Title: Drosophila melanogaster RE19263p (Dmel\CG11396)

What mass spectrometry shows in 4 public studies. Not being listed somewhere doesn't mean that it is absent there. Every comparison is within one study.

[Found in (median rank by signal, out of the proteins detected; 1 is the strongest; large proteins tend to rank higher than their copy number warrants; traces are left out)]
• larva | rank 2500 of 5000 (1 study)
• prepupa | rank 3000 of 6900 (1 study)
• whole body | rank 2500 of 4300 (2 studies, 420 to 4500)
• S2R+ cells | rank 2800 of 4200 (1 study)